# Chlorocebus sabaeus BPNT1, 3(2), 5-bisphosphate nucleotidase 1

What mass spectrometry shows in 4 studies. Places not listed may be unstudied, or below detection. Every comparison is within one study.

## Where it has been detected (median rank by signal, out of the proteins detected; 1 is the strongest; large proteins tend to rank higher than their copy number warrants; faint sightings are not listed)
  Vero E6 cells (Chlorocebus sabaeus with Severe acute respiratory syndrome coronavirus 2)	rank 1200 of 4400 (3 studies, 1100 to 1600)
  Vero E6 cells	rank 1700 of 5100 (2 studies, 1100 to 2300)
  COS-7 cells	rank 2300 of 7900 (1 study)